Title: Nkap – NF-kappa-B-activating protein, Mus musculus

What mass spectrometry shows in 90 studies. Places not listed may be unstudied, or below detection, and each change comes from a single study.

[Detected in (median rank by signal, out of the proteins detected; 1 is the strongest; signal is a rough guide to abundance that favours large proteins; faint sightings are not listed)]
- GT1-7 cells [#2100 of 4200 (1 study)]
- embryonic stem cells [#2700 of 6100 (9 studies, middle half 2500 to 3100)]
- T cells [#3100 of 7400 (1 study)]
- Th2 cells [#3300 of 7200 (2 studies, 2100 to 4600)]
- RAW264.7 cells [#3100 of 6200 (1 study)]
- pluripotent stem cells [#3400 of 7000 (1 study)]
- J774A.1 cells [#3100 of 5900 (1 study)]
- lung tumor [#2800 of 4400 (1 study)]
- lymph node T cells [#3500 of 7000 (1 study)]
- IMG microglial cells [#3800 of 7700 (2 studies, 3600 to 4100)]
- ML-1 cells [#3600 of 7000 (1 study)]
- embryo head [#3700 of 7400 (1 study)]
- embryonic fibroblasts [#3600 of 6800 (5 studies, 3200 to 6200)]
- NIH-3T3 cells [#3500 of 6200 (2 studies, 3400 to 3600)]
- mast cells [#3600 of 6600 (1 study)]
- thymus [#4000 of 7900 (2 studies, 3700 to 4400)]
- hematopoietic progenitor cells [#3700 of 6600 (1 study)]
- posterior presomitic mesoderm [#3900 of 7400 (1 study)]
- CD8+ T cells [#3800 of 6900 (8 studies, middle half 3100 to 4300)]
- AML12 cells [#3500 of 5600 (2 studies, 2500 to 4400)]
- microglia [#3700 of 6300 (7 studies, 3200 to 5800)]
- mIMCD3 cells [#3500 of 5400 (1 study)]
- glomerulus [#4000 of 7200 (2 studies, 3700 to 4300)]
- cancer-associated fibroblasts [#3500 of 5500 (1 study)]
- MEF cells [#3400 of 5100 (1 study)]
- BMA3.1A7 cells [#3600 of 5500 (1 study)]
- Ba/F3 cells [#3400 of 4900 (1 study)]
- anterior presomitic mesoderm [#4300 of 7500 (1 study)]
- CD4+ T cells [#4300 of 7500 (2 studies, 4000 to 4600)]
- somites [#4300 of 7500 (1 study)]
- cardiac outflow tract [#4000 of 6200 (1 study)]
- immortalized bone marrow-derived macrophages [#4000 of 6300 (1 study)]
- cortical neurons [#4300 of 7000 (2 studies, 3700 to 4800)]
- blood progenitor cells [#4600 of 8300 (1 study)]
- pancreas [#4700 of 7900 (1 study)]
- BV-2 cells [#4500 of 7100 (2 studies, 4100 to 4800)]
- femur [#4200 of 6200 (1 study)]
- ovary [#4800 of 7900 (1 study)]
- B cells [#4500 of 6800 (2 studies, 4200 to 4700)]
- muscle stem cells [#4500 of 6900 (1 study)]
- colon epithelial cells [#4800 of 7700 (1 study)]
- hepatoma cells [#5100 of 8600 (1 study)]
- spermatogonia [#4800 of 7300 (1 study)]
- Hepa 1-6 cells [#5000 of 7800 (1 study)]
- kidney glomerulus [#5400 of 8800 (1 study)]
- spinal cord macrophages [#5400 of 8400 (1 study)]
- bone marrow-derived macrophages [#5200 of 7800 (1 study)]

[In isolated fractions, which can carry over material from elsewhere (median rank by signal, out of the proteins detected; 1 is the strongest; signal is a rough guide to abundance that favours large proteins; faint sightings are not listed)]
- embryonic stem cells, chromatin [#930 of 3400 (3 studies, 340 to 980)]
- pluripotent stem cells, chromatin [#1200 of 5600 (1 study)]
- embryonic stem cells, nucleus [#1600 of 6700 (1 study)]

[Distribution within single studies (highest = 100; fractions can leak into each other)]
- microglia 100, BV-2 cells 35, cultured microglia 25

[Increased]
- intestinal epithelial cells isolated from the colon of mice; wild-type Citrobacter rodentium infection vs uninfected: 1.5x (n=2)
- liver of male C57BL/6 mice; CCl4 vs olive oil control: 1.3x (n=3)
- sorted male germ cells from mouse testis; zygotene vs leptotene spermatocytes: 1.9x (n=3)
- sorted male germ cells from mouse testis; early diplotene vs late pachytene spermatocytes: 1.6x (n=3)

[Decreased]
- primary B cells from mouse lymph nodes; activated vs naive: 12x (n=3)
- B cells purified from lymph nodes of adult C57BL/6 mice; anti-CD40 (40 h) vs naive: 1.7x (n=3)
- sorted CD45-intermediate B220-intermediate IgM-negative pro- and pre-B cell precursors from bone marrow of mice; leukemia with heterozygous mutant IL7R vs control pro/pre-B cells: quantified only in control pro/pre-B (n=3)
- decellularized extracellular matrix of colon from mice; DSS colitis day 10 vs healthy: 1.9x (n=5)
- decellularized extracellular matrix of colon from mice; DSS colitis day 80 vs healthy: 1.9x (n=5)
- female 1.8 XX mouse embryonic stem cells; XO vs XX wild type: 1.9x (n=6)
- mouse embryonic stem cell-derived gastruloids; 48 h vs 0 h: quantified only in 0 h (n=3)
- cultured primary mouse mast cells; IL-4 and IL-33 vs untreated: 1.6x (n=4)
- cultured primary mouse mast cells; IgE, IL-4 and IL-33 vs untreated: 2x (n=4)
- allograft tumors of mouse melanoma cells grown in C57BL/6 mice; Ndufs4 knockout vs non-targeting control: 1.8x (n=4)
- primary hepatocytes isolated from liver of adult male C57BL/6NTac mice and 2D-cultured vs liver of adult male C57BL/6NTac mice; 24 h 2D culture of primary hepatocytes vs whole liver: quantified only in Liver (n=8)
- sorted male germ cells from mouse testis; round spermatids vs late diplotene spermatocytes: 2.4x (n=3)
- sorted male germ cells from mouse testis; early pachytene vs zygotene spermatocytes: 1.7x (n=3)

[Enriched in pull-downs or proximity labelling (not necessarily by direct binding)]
- RIME antibody pull-downs from mouse Neuro-2a cells; anti-ARGLU1 pull-down vs IgG, both vehicle-treated: quantified only in ARGLU1 vehicle (n=2)
- streptavidin pull-downs from mouse N2a cells stably expressing myc-APEX2-CCNF; APEX2-CCNF biotinylation with biotin-phenol vs without biotin-phenol: 3.2x (n=3)
- anti-DDX41 or IgG immunoprecipitates from mouse retina; anti-DDX41 pull-down from wild-type vs IgG control pull-down: 9x (n=4)
- anti-KLF5 and control IgG immunoprecipitations from mouse trophoblast stem cells; KLF5 antibody pull-down vs IgG control: quantified only in TSC KLF5 (n=3)

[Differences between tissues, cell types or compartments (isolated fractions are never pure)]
- Mus musculus; cerebellum vs frontal cortex: 1.5x higher (n=8)
- mouse neural stem cells; nucleus vs whole cell input: 1.7x higher (n=4)
- mouse neural stem cells; nucleus vs cytosol: 1.9x higher (n=4)

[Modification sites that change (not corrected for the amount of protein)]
- S7 and/or S9 phosphorylation (Q9D0F4): mouse Ba/F3 cells expressing FLT3-ITD with the insertion in the juxtamembrane domain; quizartinib (24 h) vs untreated: 2.6x lower (n=4)
- S9 phosphorylation (Q9D0F4): quiescent primary lung fibroblasts from mice, grown to confluence in culture; 32 °C vs 37 °C, both in 350 mOsm/l medium: 1.5x higher (n=2)